Gluconokinase (gntK) in Bacillus subtilis

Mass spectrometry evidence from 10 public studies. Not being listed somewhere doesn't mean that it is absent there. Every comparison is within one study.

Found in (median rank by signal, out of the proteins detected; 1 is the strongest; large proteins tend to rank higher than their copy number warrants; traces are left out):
cultured cells: #740 of 1700 (6 studies, 500 to 1100)
spores: #850 of 1500 (2 studies, 800 to 890)
pellicle biofilm: #1100 of 2500 (1 study)
spores and germinating cells: #880 of 1500 (1 study)

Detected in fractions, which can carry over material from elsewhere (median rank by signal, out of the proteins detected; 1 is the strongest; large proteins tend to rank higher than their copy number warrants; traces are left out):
cultured cells, soluble fraction: #400 of 1700 (1 study)

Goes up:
Bacillus subtilis cultures grown in LB medium at 37 °C | 15 min at 54 °C vs before heat shock, ymcA deletion | 2.4x (n=3)
Bacillus subtilis cultures grown in LB medium at 37 °C | 30 min at 54 °C vs before heat shock, ymcA deletion | 1.8x (n=3)
Bacillus subtilis cultures grown in LB medium at 37 °C | 60 min at 54 °C vs before heat shock, ymcA deletion | 1.6x (n=3)